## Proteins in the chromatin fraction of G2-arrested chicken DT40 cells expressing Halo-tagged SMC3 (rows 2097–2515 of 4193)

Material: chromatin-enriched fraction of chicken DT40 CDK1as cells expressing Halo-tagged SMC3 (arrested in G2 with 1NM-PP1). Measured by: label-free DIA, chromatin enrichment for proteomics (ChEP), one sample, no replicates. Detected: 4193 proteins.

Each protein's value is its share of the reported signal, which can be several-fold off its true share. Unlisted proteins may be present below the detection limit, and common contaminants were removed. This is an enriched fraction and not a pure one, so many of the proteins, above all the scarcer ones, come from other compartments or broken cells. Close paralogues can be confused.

DYNC1I2 (Dynein cytoplasmic 1 intermediate chain 2): 53 ppm; SF3B5 (Splicing factor 3B subunit 5): 53 ppm; AP3M1 (AP-3 complex subunit mu-1): 53 ppm; TXNL1 (PITH domain-containing protein): 53 ppm; PIAS1 (Protein inhibitor of activated STAT 1): 53 ppm; REXO2 (RNA exonuclease 2): 53 ppm; ZPR1 (ZPR1 zinc finger): 53 ppm; GMFB (Glia maturation factor beta): 53 ppm; MTMR14 (Myotubularin related protein 14): 53 ppm; SERF2 (Small EDRK-rich factor 2): 53 ppm; BEND3 (BEN domain containing 3): 53 ppm; N4BP2 (NEDD4 binding protein 2): 53 ppm; ITPK1 (Inositol-tetrakisphosphate 1-kinase): 53 ppm; DCAF7 (DDB1 and CUL4 associated factor 7): 53 ppm; INTS14 (Integrator complex subunit 14): 53 ppm; SOD1 (Superoxide dismutase [Cu-Zn]): 53 ppm; TBC1D15 (TBC1 domain family member 15): 53 ppm; CRLF3 (Cytokine receptor like factor 3): 53 ppm; NANS (N-acetylneuraminate synthase): 53 ppm; GLO1 (Lactoylglutathione lyase): 53 ppm; MYL6 (Myosin, light chain 6, alkali, smooth muscle and non-muscle): 52 ppm; PDAP1 (PDGFA associated protein 1): 52 ppm; STRAP (Serine-threonine kinase receptor-associated protein): 52 ppm.
UBE2V2 (Ubiquitin-conjugating enzyme E2 variant 2): 52 ppm; CREBBP (histone acetyltransferase): 52 ppm; PDIA4 (Protein disulfide-isomerase A4): 52 ppm; PDXK (Pyridoxal kinase): 52 ppm; FANCE (FA complementation group E): 52 ppm; ATF7 (Cyclic AMP-dependent transcription factor ATF-7): 52 ppm; EYA3 (Eyes absent homolog): 52 ppm; NEDD1 (NEDD1 gamma-tubulin ring complex targeting factor): 52 ppm; INTS10 (Integrator complex subunit 10): 52 ppm; TBCC (Tubulin folding cofactor C): 52 ppm; POGZ (Pogo transposable element derived with ZNF domain): 52 ppm; HSPG2 (Heparan sulfate proteoglycan 2): 52 ppm; DBNL (Drebrin like): 52 ppm; EHD3 (EH domain containing 3): 52 ppm; CCDC130 (Probable splicing factor YJU2B): 52 ppm; TARS (threonine--tRNA ligase): 52 ppm; COG4 (Conserved oligomeric Golgi complex subunit 4): 52 ppm; EEF2K (Eukaryotic elongation factor 2 kinase): 51 ppm; SRP54 (Signal recognition particle 54 kDa protein): 51 ppm; ELOF1 (Transcription elongation factor 1 homolog): 51 ppm; NSMAF (Neutral sphingomyelinase activation associated factor): 51 ppm; NET1 (Neuroepithelial cell transforming 1): 51 ppm; A0A8V0ZNW6 (AT-rich interactive domain-containing protein 3): 51 ppm.
LOC107057310 (Protein NDRG3): 51 ppm; HYOU1 (Hypoxia up-regulated protein 1): 51 ppm; CREB1 (cAMP response element-binding protein): 51 ppm; LSG1 (Large subunit GTPase 1 homolog): 51 ppm; MED15 (Mediator of RNA polymerase II transcription subunit 15): 51 ppm; RECQL (ATP-dependent DNA helicase): 51 ppm; KAT14 (Lysine acetyltransferase 14): 51 ppm; NSMCE3 (NSE3 homolog, SMC5-SMC6 complex component): 51 ppm; MED4 (Mediator of RNA polymerase II transcription subunit 4): 51 ppm; RHOA (Ras homolog family member A): 51 ppm; SQLE (Squalene monooxygenase): 51 ppm; MYCBP2 (RCR-type E3 ubiquitin transferase): 51 ppm; LIMK1 (LIM domain kinase 1): 51 ppm; PPP4R2 (Serine/threonine-protein phosphatase 4 regulatory subunit 2): 51 ppm; IRF2BP2 (Interferon regulatory factor 2 binding protein 2): 51 ppm; LARP4 (La ribonucleoprotein domain family member 4): 51 ppm; KPNA4 (Importin subunit alpha): 51 ppm; LOC422426 (RING-type domain-containing protein): 51 ppm; EDRF1 (Erythroid differentiation regulatory factor 1): 50 ppm; ORC5 (Origin recognition complex subunit 5): 50 ppm; VCPIP1 (ubiquitinyl hydrolase 1): 50 ppm; UBE2K (Ubiquitin conjugating enzyme E2 K): 50 ppm; KIF18A (Kinesin-like protein): 50 ppm.
TAF1B (TATA box-binding protein-associated factor RNA polymerase I subunit B): 50 ppm; TERF1 (Telomeric repeat-binding factor): 50 ppm; NCOA7 (Nuclear receptor coactivator 7): 50 ppm; CDK7 (Cyclin-dependent kinase 7): 50 ppm; AP1B1 (AP complex subunit beta): 50 ppm; SNX27 (Sorting nexin family member 27): 50 ppm; PRDM15 (PR/SET domain 15): 50 ppm; FAM168A (Family with sequence similarity 168 member A): 50 ppm; ELMSAN1 (Mitotic deacetylase associated SANT domain protein): 50 ppm; KDM2B ([histone H3]-dimethyl-L-lysine(36) demethylase): 50 ppm; TPM4 (Tropomyosin alpha-4 chain): 50 ppm; PTPN23 (Protein tyrosine phosphatase non-receptor type 23): 50 ppm; NCOA3 (Nuclear receptor coactivator): 50 ppm; PIGO (GPI ethanolamine phosphate transferase 3): 50 ppm; EDC3 (Enhancer of mRNA-decapping protein 3): 50 ppm; UGGT1 (UDP-glucose glycoprotein glucosyltransferase 1): 50 ppm; CBFB (Core-binding factor beta subunit): 50 ppm; WIPF1 (WAS/WASL interacting protein family member 1): 50 ppm; KAT7 (histone acetyltransferase): 50 ppm; ARIH2 (RBR-type E3 ubiquitin transferase): 50 ppm; SEC13 (Protein SEC13 homolog): 50 ppm; SWAP70 (Switch-associated protein 70): 50 ppm; MMS19 (MMS19 nucleotide excision repair protein): 50 ppm.
AK6 (Adenylate kinase isoenzyme 6): 50 ppm; NFKBIB (NFKB inhibitor beta): 50 ppm; EEF1B2 (Elongation factor 1-beta): 50 ppm; ADAR (Adenosine deaminase RNA specific): 50 ppm; NCF1C (Neutrophil cytosolic factor 1C pseudo): 50 ppm; P21869 (Casein kinase II subunit alpha'): 50 ppm; BMI1 (Polycomb complex protein BMI-1): 50 ppm; SNX32 (Sorting nexin): 50 ppm; RAD54L2 (RAD54-like 2 (S. cerevisiae)): 50 ppm; FECH (Ferrochelatase, mitochondrial): 50 ppm; CLUH (Clustered mitochondria protein homolog): 49 ppm; RSU1 (Ras suppressor protein 1): 49 ppm; TUBGCP2 (Gamma-tubulin complex component): 49 ppm; DUSP12 (protein-tyrosine-phosphatase): 49 ppm; VTA1 (Vesicle trafficking 1): 49 ppm; NEDD8 (Ubiquitin-like protein NEDD8): 49 ppm; SHC1 (SHC-transforming protein 1): 49 ppm; SMAD5 (Mothers against decapentaplegic homolog 5): 49 ppm; LOC121108714 (Gcp-like domain-containing protein): 49 ppm; TTF1 (Transcription termination factor 1): 49 ppm; KLC2 (Kinesin light chain): 49 ppm; MBTD1 (Mbt domain containing 1): 49 ppm; CALR (Calreticulin): 49 ppm.
DOT1L (Histone-lysine N-methyltransferase, H3 lysine-79 specific): 49 ppm; SNX12 (Sorting nexin 12): 49 ppm; HK1 (hexokinase): 49 ppm; LLPH (Protein LLP homolog): 48 ppm; PEX16 (Peroxisomal membrane protein PEX16): 48 ppm; HOOK3 (Hook microtubule tethering protein 3): 48 ppm; LIN9 (Lin-9 DREAM MuvB core complex component): 48 ppm; RAP1A (small monomeric GTPase): 48 ppm; ZNF148 (Zinc finger protein 148): 48 ppm; CMTR1 (Cap-specific mRNA (nucleoside-2'-O-)-methyltransferase 1): 48 ppm; GBF1 (Golgi brefeldin A resistant guanine nucleotide exchange factor 1): 48 ppm; TAF1C (TATA-box binding protein associated factor, RNA polymerase I subunit C): 48 ppm; TLK2 (Tousled like kinase 2): 48 ppm; STT3B (dolichyl-diphosphooligosaccharide--protein glycotransferase): 48 ppm; ATP2A3 (Sarcoplasmic/endoplasmic reticulum calcium ATPase 3): 48 ppm; MEAF6 (Chromatin modification-related protein MEAF6): 48 ppm; POLL (DNA polymerase lambda): 48 ppm; BNAS1 (BASH/BLNK N-terminal associated protein 1): 48 ppm; ACTR3 (Actin-related protein 3): 48 ppm; CHMP1B (Charged multivesicular body protein 1b): 48 ppm; HCLS1 (Hematopoietic cell-specific Lyn substrate 1): 48 ppm; GCLC (Glutamate--cysteine ligase): 48 ppm; LSP1P1 (Lymphocyte-specific protein 1 pseudo 1): 48 ppm.
TAOK1 (non-specific serine/threonine protein kinase): 48 ppm; CLTCL1 (Clathrin heavy chain): 48 ppm; ZNF362 (Zinc finger protein 362): 48 ppm; NPEPPS (Aminopeptidase): 48 ppm; WDR48 (WD repeat-containing protein 48): 48 ppm; ARHGEF6 (Rho guanine nucleotide exchange factor 6): 48 ppm; SIRT1 (Sirtuin 1): 47 ppm; SSFA2 (ITPR interacting domain containing 2): 47 ppm; PSMD9 (Proteasome 26S subunit, non-ATPase 9): 47 ppm; CEP95 (Centrosomal protein 95): 47 ppm; NEUROD2 (Neurogenic differentiation factor): 47 ppm; FAM208A (Transcription activation suppressor): 47 ppm; AKR1E2 (Aldo-keto reductase family 1 member B1): 47 ppm; TOE1 (Target of EGR1, exonuclease): 47 ppm; MSL3 (MSL complex subunit 3): 47 ppm; ARMC1 (Armadillo repeat-containing protein 1): 47 ppm; RPN2 (Dolichyl-diphosphooligosaccharide--protein glycosyltransferase subunit 2): 47 ppm; IST1 (IST1 homolog): 47 ppm; RBBP7 (Histone-binding protein RBBP7): 47 ppm; ZMIZ1 (Zinc finger MIZ-type containing 1): 47 ppm; NT5DC1 (5'-nucleotidase domain containing 1): 47 ppm; NTMT1 (protein N-terminal methyltransferase): 47 ppm; ENGASE (mannosyl-glycoprotein endo-beta-N-acetylglucosaminidase): 47 ppm.
PSMF1 (Proteasome inhibitor PI31 subunit): 47 ppm; PRRC2B (Proline rich coiled-coil 2B): 47 ppm; TAF2 (Transcription initiation factor TFIID subunit 2): 47 ppm; GOT1 (Aspartate aminotransferase, cytoplasmic): 47 ppm; ARPC4 (Actin related protein 2/3 complex subunit 4): 47 ppm; N4BP1 (NEDD4-binding protein 1): 47 ppm; TARBP1 (TAR (HIV-1) RNA binding protein 1): 47 ppm; ELP2 (Elongator complex protein 2): 47 ppm; NT5C2 (Cytosolic purine 5'-nucleotidase): 46 ppm; INTS8 (Integrator complex subunit 8): 46 ppm; CHMP1A (Charged multivesicular body protein 1a): 46 ppm; ZNF143 (Zinc finger protein 143): 46 ppm; CLK4 (dual-specificity kinase): 46 ppm; NDUFS1 (NADH-ubiquinone oxidoreductase 75 kDa subunit, mitochondrial): 46 ppm; PPP2R2D (Serine/threonine-protein phosphatase 2A 55 kDa regulatory subunit B delta isoform): 46 ppm; PRPF18 (Pre-mRNA-splicing factor 18): 46 ppm; SELENOOL (Selenoprotein O): 46 ppm; A0A8V0XUJ3 (GCF C-terminal domain-containing protein): 46 ppm; NCK1 (Cytoplasmic protein): 46 ppm; CCDC88B (Coiled-coil domain containing 88C): 46 ppm; CHFR (E3 ubiquitin-protein ligase CHFR): 46 ppm; HACD3 (Very-long-chain (3R)-3-hydroxyacyl-CoA dehydratase): 46 ppm; HN1 (Hematological and neurological expressed 1): 46 ppm.
CLINT1 (Clathrin interactor 1): 46 ppm; AHCYL1 (Adenosylhomocysteinase like 1): 46 ppm; USP34 (ubiquitinyl hydrolase 1): 46 ppm; STX7 (Syntaxin-7): 46 ppm; ARHGAP15 (Rho GTPase-activating protein 15): 46 ppm; KLHDC4 (Kelch domain containing 4): 46 ppm; ZNF131 (Zinc finger protein 131): 46 ppm; ANXA11 (Annexin): 46 ppm; UBE4A (Ubiquitin conjugation factor E4 A): 46 ppm; HMG20B (High mobility group 20B): 45 ppm; ZBTB44 (Zinc finger and BTB domain containing 44): 45 ppm; FDFT1 (Squalene synthase): 45 ppm; LAMC1 (Laminin subunit gamma 1): 45 ppm; SLX4 (Structure-specific endonuclease subunit SLX4): 45 ppm; DHX40 (RNA helicase): 45 ppm; HDAC10 (Histone deacetylase 10): 45 ppm; INO80B (INO80 complex subunit B-like conserved region domain-containing protein): 45 ppm; ADD3 (Adducin 3 (gamma)): 45 ppm; CPSF1 (Cleavage and polyadenylation specific factor 1): 45 ppm; STUB1 (E3 ubiquitin-protein ligase CHIP): 45 ppm; STRN (Striatin): 45 ppm; RNF126 (RING-type E3 ubiquitin transferase): 45 ppm; MAX (Protein max): 45 ppm.
DERL1 (Derlin): 45 ppm; AFF4 (AF4/FMR2 family member 4): 45 ppm; KIF4 (Chromosome-associated kinesin KIF4): 45 ppm; NGLY1 (Peptide-N(4)-(N-acetyl-beta-glucosaminyl)asparagine amidase): 45 ppm; OXCT1 (Succinyl-CoA:3-ketoacid-coenzyme A transferase): 45 ppm; ACAD9 (Acyl-CoA dehydrogenase family member 9): 45 ppm; ANAPC4 (Anaphase-promoting complex subunit 4): 45 ppm; PAFAH1B2 (1-alkyl-2-acetylglycerophosphocholine esterase): 45 ppm; NAA15 (N-alpha-acetyltransferase 15, NatA auxiliary subunit): 45 ppm; NAP1L4 (Nucleosome assembly protein 1 like 4): 45 ppm; VCPKMT (Valosin containing protein lysine methyltransferase): 45 ppm; BRD8 (Bromodomain containing 8): 45 ppm; CNN2 (Calponin): 45 ppm; SRFBP1 (Serum response factor-binding protein 1): 45 ppm; NDUFB10 (NADH dehydrogenase [ubiquinone] 1 beta subcomplex subunit 10): 45 ppm; SEPTIN11 (Septin-11): 45 ppm; UBR7 (Ubiquitin protein ligase E3 component n-recognin 7 (putative)): 45 ppm; SIN3B (SIN3 transcription regulator family member B): 45 ppm; ISG20L2 (Interferon stimulated exonuclease 20kDa-like 2): 45 ppm; SGTA (Small glutamine rich tetratricopeptide repeat containing alpha): 45 ppm; IDH1 (Isocitrate dehydrogenase): 45 ppm; PSPH (Phosphoserine phosphatase): 45 ppm; TDP2 (Tyrosyl-DNA phosphodiesterase 2): 44 ppm.
VPS26A (VPS26, retromer complex component A): 44 ppm; PCIF1 (Phosphorylated CTD interacting factor 1): 44 ppm; NUBP2 (Cytosolic Fe-S cluster assembly factor NUBP2): 44 ppm; CAB39 (Calcium binding protein 39): 44 ppm; N4BP3 (NEDD4 binding protein 3): 44 ppm; TARSL2 (threonine--tRNA ligase): 44 ppm; TBC1D8B (TBC1 domain family member 8B): 44 ppm; MIA2 (SH3 domain-containing protein): 44 ppm; MRGBP (MRG domain binding protein): 44 ppm; CLTA (Clathrin light chain): 44 ppm; NCDN (Neurochondrin): 44 ppm; PGM3 (Phosphoacetylglucosamine mutase): 44 ppm; RDX (Radixin): 44 ppm; POR (NADPH--cytochrome P450 reductase): 44 ppm; PRDX3 (Thioredoxin-dependent peroxide reductase, mitochondrial): 44 ppm; KATNB1 (Katanin p80 WD40 repeat-containing subunit B1): 44 ppm; MAGT1 (Magnesium transporter protein 1): 44 ppm; CASP2 (Caspase-2): 44 ppm; WASHC4 (WASH complex subunit 4): 44 ppm; ACTR10 (Actin related protein 10): 44 ppm; TFAP4 (Transcription factor AP-4): 44 ppm; AP1G1 (AP-1 complex subunit gamma): 44 ppm; SPOP (Speckle type BTB/POZ protein): 44 ppm.
GAPVD1 (GTPase activating protein and VPS9 domains 1): 44 ppm; APBA3 (Amyloid beta precursor protein binding family A member 3): 44 ppm; DENND3 (DENN domain containing 3): 44 ppm; YOD1 (Ubiquitin thioesterase OTU1): 43 ppm; EXOSC7 (Ribosomal RNA-processing protein 42): 43 ppm; P12902 (Non-histone chromosomal protein HMG-14A): 43 ppm; NSMCE4A (Non-structural maintenance of chromosomes element 4): 43 ppm; GTF3C3 (Ral transcription factor IIIC subunit 3): 43 ppm; CCDC94 (Splicing factor YJU2): 43 ppm; MAP7D3 (MAP7 domain containing 3): 43 ppm; ARFGEF2 (ADP ribosylation factor guanine nucleotide exchange factor 2): 43 ppm; MUM1L1 (MUM1 like 1): 43 ppm; MCF2 (MCF.2 cell line derived transforming sequence): 43 ppm; RPS28 (Small ribosomal subunit protein eS28): 43 ppm; FYTTD1 (UAP56-interacting factor): 43 ppm; SEC24A (SEC24 homolog A, COPII coat complex component): 43 ppm; PRMT9 (Protein arginine methyltransferase 9): 43 ppm; BUB1 (BUB1 mitotic checkpoint serine/threonine kinase): 43 ppm; MTMR1 (Phosphatidylinositol-3,5-bisphosphate 3-phosphatase): 43 ppm; STXBP3 (Syntaxin binding protein 3): 43 ppm; FCF1 (FCF1 rRNA-processing protein): 43 ppm; PALLD (Palladin, cytoskeletal associated protein): 43 ppm; PCASP2 (Paracaspase 2): 43 ppm.
UNC119B (Unc-119 lipid binding chaperone B): 43 ppm; RAD23B (UV excision repair protein RAD23): 43 ppm; LOC101748353 (DUF5577 domain-containing protein): 43 ppm; MTR (Methionine synthase): 43 ppm; USO1 (USO1 vesicle transport factor): 43 ppm; PCNT (Pericentrin): 43 ppm; ALMS1 (ALMS motif domain-containing protein): 43 ppm; SNX1 (Sorting nexin-1): 43 ppm; ARF3 (ADP-ribosylation factor 3): 43 ppm; MAP2K4 (mitogen-activated protein kinase kinase): 43 ppm; SEPTIN5 (Septin): 43 ppm; LOC420480 (SSNA1 protein): 42 ppm; SUCLG1 (Succinate--CoA ligase): 42 ppm; BUB1B (BUB1 mitotic checkpoint serine/threonine kinase B): 42 ppm; DGCR6 (Protein DGCR6): 42 ppm; PPIL3 (Peptidyl-prolyl cis-trans isomerase-like 3): 42 ppm; PIP4K2C (Phosphatidylinositol 5-phosphate 4-kinase type-2 gamma): 42 ppm; CCNL1 (Cyclin-L1): 42 ppm; RAB6A (Ras-related protein Rab-6A): 42 ppm; RIC8B (Synembryn): 42 ppm; INPP5B (phosphoinositide 5-phosphatase): 42 ppm; GBE1 (1,4-alpha-glucan branching enzyme): 42 ppm; ARL14EP (ADP ribosylation factor like GTPase 14 effector protein): 42 ppm.
EEFSEC (Eukaryotic elongation factor, selenocysteine-tRNA specific): 42 ppm; DECR1 (2,4-dienoyl-CoA reductase 1): 42 ppm; PSMA5 (Proteasome subunit alpha type-5): 42 ppm; ETF1 (Eukaryotic peptide chain release factor subunit 1): 42 ppm; PMS1 (PMS1 homolog 1, mismatch repair system component): 42 ppm; GPATCH11 (G patch domain-containing protein 11): 42 ppm; ESCO2 (Establishment of sister chromatid cohesion N-acetyltransferase 2): 42 ppm; DYNC1LI1 (Cytoplasmic dynein 1 light intermediate chain 1): 42 ppm; UBAP2L (Ubiquitin associated protein 2 like): 42 ppm; TNRC6B (Trinucleotide repeat containing adaptor 6B): 42 ppm; CUL5 (Cullin-5): 42 ppm; PHC2 (Polyhomeotic homolog 2): 42 ppm; JAK1 (Tyrosine-protein kinase): 42 ppm; CENPV (CENP-V/GFA domain-containing protein): 42 ppm; TIMM44 (Mitochondrial import inner membrane translocase subunit TIM44): 42 ppm; TCF25 (Transcription factor 25): 41 ppm; AMBRA1 (Autophagy and beclin 1 regulator 1): 41 ppm; TUBGCP3 (Gamma-tubulin complex component): 41 ppm; RANBP9 (RAN binding protein 9): 41 ppm; CUL2 (Cullin 2): 41 ppm; USP1 (Ubiquitin carboxyl-terminal hydrolase): 41 ppm; RIOK1 (Serine/threonine-protein kinase RIO1): 41 ppm; P32882 (Tubulin beta-2 chain): 41 ppm.
SNX3 (Sorting nexin 3): 41 ppm; TSEN15 (tRNA splicing endonuclease subunit 15): 41 ppm; TET3 (Methylcytosine dioxygenase TET): 41 ppm; LARP4B (La ribonucleoprotein 4B): 41 ppm; ZNF414 (Zinc finger protein 414): 41 ppm; MARF1 (Meiosis regulator and mRNA stability factor 1): 41 ppm; UBXN7 (UBX domain-containing protein 7): 41 ppm; INTS6 (Integrator complex subunit 6): 41 ppm; COG1 (Conserved oligomeric Golgi complex subunit 1): 41 ppm; NXT2 (NTF2-related export protein 2): 41 ppm; PGPEP1 (Pyroglutamyl-peptidase I): 41 ppm; GALNT2 (Polypeptide N-acetylgalactosaminyltransferase): 41 ppm; eif1ad (Probable RNA-binding protein EIF1AD): 41 ppm; CBLL1 (E3 ubiquitin-protein ligase Hakai): 41 ppm; COG2 (Conserved oligomeric Golgi complex subunit 2): 41 ppm; CCDC77 (Coiled-coil domain containing 77): 41 ppm; DAPP1 (Dual adaptor of phosphotyrosine and 3-phosphoinositides): 41 ppm; ACSL4 (long-chain-fatty-acid--CoA ligase): 41 ppm; PCYT1A (choline-phosphate cytidylyltransferase): 41 ppm; ALDH5A1 (Succinate-semialdehyde dehydrogenase): 41 ppm; EIF4E2 (Eukaryotic translation initiation factor 4E family member 2): 41 ppm; MED19 (Mediator of RNA polymerase II transcription subunit 19): 41 ppm; Nsl1/DC31 (NSL1, MIS12 kinetochore complex component): 41 ppm.
EIF4E (Eukaryotic translation initiation factor 4E): 41 ppm; PFDN1 (Prefoldin subunit 1): 41 ppm; ARHGEF2 (Rho/Rac guanine nucleotide exchange factor 2): 41 ppm; GPATCH3 (G-patch domain containing 3): 41 ppm; RAD18 (RING-type E3 ubiquitin transferase): 41 ppm; GTF3C5 (Ral transcription factor IIIC subunit 5): 41 ppm; ZNF652 (Zinc finger protein 652): 41 ppm; PPA2 (inorganic diphosphatase): 41 ppm; SLIRP (SRA stem-loop interacting RNA binding protein): 40 ppm; STAMBP (STAM binding protein): 40 ppm; CHCHD3 (Coiled-coil-helix-coiled-coil-helix domain containing 3): 40 ppm; RFX2 (DNA-binding protein RFX2): 40 ppm; ENOX2 (Ecto-NOX disulfide-thiol exchanger 2): 40 ppm; PMVK (Phosphomevalonate kinase): 40 ppm; PTPRC (protein-tyrosine-phosphatase): 40 ppm; DNAJB6 (DnaJ homolog subfamily B member 6): 40 ppm; PAAF1 (Proteasomal ATPase-associated factor 1): 40 ppm; CLN6 (Ceroid-lipofuscinosis, neuronal 6, late infantile, variant): 40 ppm; AKAP17A (A-kinase anchoring protein 17A): 40 ppm; RNF2 (E3 ubiquitin-protein ligase RING2): 40 ppm; CENPN (Centromere protein N): 40 ppm; PSMD4 (26S proteasome non-ATPase regulatory subunit 4): 40 ppm; TBL1XR1 (Transducin beta like 1 X-linked receptor 1): 40 ppm.
EIF1 (Eukaryotic translation initiation factor 1): 40 ppm; ZNHIT3 (Zinc finger HIT domain-containing protein 3): 40 ppm; OTUD6B (Deubiquitinase OTUD6B): 40 ppm; PYROXD1 (Pyridine nucleotide-disulfide oxidoreductase domain-containing protein 1): 40 ppm; EGLN1 (hypoxia-inducible factor-proline dioxygenase): 40 ppm; PHRF1 (PHD and ring finger domains 1): 40 ppm; ABCF3 (ATP binding cassette subfamily F member 3): 40 ppm; NFAT5 (Nuclear factor of activated T-cells 5): 40 ppm; FN1 (Fibronectin): 40 ppm; IRAK4 (Interleukin-1 receptor-associated kinase 4): 40 ppm; NAF1 (H/ACA ribonucleoprotein complex non-core subunit NAF1): 40 ppm; CEP152 (Centrosomal protein 152): 40 ppm; ZC4H2 (Zinc finger C4H2-type containing): 40 ppm; ABCB5 (ATP-binding cassette sub-family B member 5): 40 ppm; C12orf43 (Protein CUSTOS): 40 ppm; DBR1 (Lariat debranching enzyme): 40 ppm; ITPA (Inosine triphosphate pyrophosphatase): 40 ppm; A0A8V1ADL2 (Zinc finger protein 777): 39 ppm; MAFK (Transcription factor MafK): 39 ppm; NRDC (Nardilysin convertase): 39 ppm; CRK (Adapter molecule crk): 39 ppm; FKBP5 (peptidylprolyl isomerase): 39 ppm; ADAT1 (tRNA-specific adenosine deaminase 1): 39 ppm.
5-MCDG (G/T mismatch DNA glycosylase): 39 ppm; ZNF622 (Zinc finger protein 622): 39 ppm; SEPTIN9 (Septin 9): 39 ppm; FAF1 (Fas associated factor 1): 39 ppm; DCK (Deoxycytidine kinase): 39 ppm; PPP6R3 (Serine/threonine-protein phosphatase 6 regulatory subunit 3): 39 ppm; RAB10 (Ras-related protein Rab-10): 39 ppm; CCDC50 (Coiled-coil domain-containing protein 50): 39 ppm; SORD (Sorbitol dehydrogenase): 39 ppm; HEATR5B (HEAT repeat containing 5B): 39 ppm; UCK2 (uridine/cytidine kinase): 39 ppm; PCGF6 (Polycomb group ring finger 6): 39 ppm; MAP3K7 (Mitogen-activated protein kinase kinase kinase 7): 39 ppm; ASH1L (ASH1 like histone lysine methyltransferase): 39 ppm; PTPN6 (Tyrosine-protein phosphatase non-receptor type): 39 ppm; NCKAP1L (NCK associated protein 1 like): 39 ppm; PPP2R5D (Serine/threonine protein phosphatase 2A regulatory subunit): 39 ppm; DTYMK (dTMP kinase): 39 ppm; SPG20 (Spartin): 39 ppm; MSTO1 (Protein misato homolog 1): 39 ppm; ZNF830 (Zinc finger protein 830): 39 ppm; SUGT1 (SGT1 homolog, MIS12 kinetochore complex assembly cochaperone): 39 ppm; TRAK2 (Trafficking kinesin protein 2): 39 ppm.
PDCD10 (Programmed cell death protein 10): 39 ppm; MPG (DNA-3-methyladenine glycosylase II): 39 ppm; USP4 (Ubiquitin carboxyl-terminal hydrolase): 39 ppm; ECD (Ecdysoneless cell cycle regulator): 39 ppm; UBL7 (Ubiquitin like 7): 39 ppm.